Title: Mitochondrial ribosomal protein L46 (MRPL46) in Chlorocebus sabaeus

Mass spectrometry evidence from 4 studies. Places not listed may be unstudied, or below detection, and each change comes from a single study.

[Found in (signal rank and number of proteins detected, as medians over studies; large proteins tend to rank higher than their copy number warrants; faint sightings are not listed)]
  COS-7 cells — #2000 of 7900 (1 study)
  Vero E6 cells — #1800 of 5100 (2 studies, 1700 to 1800)
  Vero E6 cells (Chlorocebus sabaeus with Severe acute respiratory syndrome coronavirus 2) — #1900 of 4400 (3 studies, 1600 to 2800)